Title: PF3D7_0903400 (ATP-dependent RNA helicase DDX60, putative) in Plasmodium falciparum

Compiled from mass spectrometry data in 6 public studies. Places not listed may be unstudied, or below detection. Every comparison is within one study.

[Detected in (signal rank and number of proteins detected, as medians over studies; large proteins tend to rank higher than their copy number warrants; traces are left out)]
• asexual blood stage (Plasmodium falciparum with Homo sapiens); rank 730 of 5900 (1 study)
• cultured cells; rank 720 of 3800 (2 studies, 570 to 860)
• stage V gametocytes; rank 890 of 2300 (1 study)
• cultured cells (Plasmodium falciparum with Homo sapiens); rank 1000 of 2500 (1 study)
• gametocytes; rank 1400 of 4300 (1 study)

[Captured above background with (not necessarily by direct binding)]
• PfAP2-P-3HA pull-down vs control pull-down [anti-HA immunoprecipitates from Plasmodium falciparum DiCre clone II3 parasites in human erythrocytes at 16 h post-invasion]: quantified only in PfAP2-P-3HA IP (n=3)